== Rattus norvegicus Iglon5 – IgLON family member 5 ==

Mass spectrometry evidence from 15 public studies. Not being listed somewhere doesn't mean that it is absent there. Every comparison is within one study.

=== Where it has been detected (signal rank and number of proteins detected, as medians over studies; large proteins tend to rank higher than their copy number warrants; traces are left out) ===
- spinal cord  no. 2500 of 6700 (2 studies, 2000 to 3000)
- hippocampus  no. 3000 of 6800 (4 studies, 2000 to 3200)
- cortical neurons  no. 2700 of 4700 (1 study)
- nucleus accumbens  no. 3200 of 5900 (2 studies, 2700 to 3600)
- frontal cortex  no. 4100 of 6700 (1 study)

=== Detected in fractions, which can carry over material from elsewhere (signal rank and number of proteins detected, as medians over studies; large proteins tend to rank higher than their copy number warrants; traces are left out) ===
- cortical neurons, cell surface  no. 110 of 830 (1 study)
- brain, synaptic vesicles  no. 420 of 2300 (2 studies, 380 to 460)

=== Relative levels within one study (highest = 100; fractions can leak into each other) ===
- fractions of INS-1E cells: nucleus 100, whole 10, membranes 7, cytoplasm 2

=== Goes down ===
- 3 days of differentiation vs undifferentiated myoblasts [membrane-enriched fraction of rat L6 myoblast cell line differentiated into myotubes]: 2.2-fold (n=3)
- 7-day myotubes vs undifferentiated myoblasts [membrane-enriched fraction of rat L6 myoblast cell line differentiated into myotubes]: 2.3-fold (n=3)

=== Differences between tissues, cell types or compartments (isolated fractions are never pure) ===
- synaptic vesicle fraction vs synaptosome fraction [Rattus norvegicus brain]: 19-fold higher (n=3)
- nucleus vs total lysate [Rattus norvegicus INS-1E cells]: 8.7-fold higher (n=3)